SEZ6L, Seizure 6-like protein, Macaca mulatta [I2CTZ2]

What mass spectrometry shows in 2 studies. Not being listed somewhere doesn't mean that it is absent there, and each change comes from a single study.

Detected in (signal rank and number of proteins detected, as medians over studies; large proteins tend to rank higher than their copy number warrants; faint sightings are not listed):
cerebrospinal fluid	no. 160 of 750 (1 study)
frontal pole	no. 2300 of 6000 (1 study)
hippocampus	no. 2300 of 5800 (1 study)
supramarginal gyrus	no. 2800 of 6200 (1 study)
superior temporal gyrus	no. 2800 of 6000 (1 study)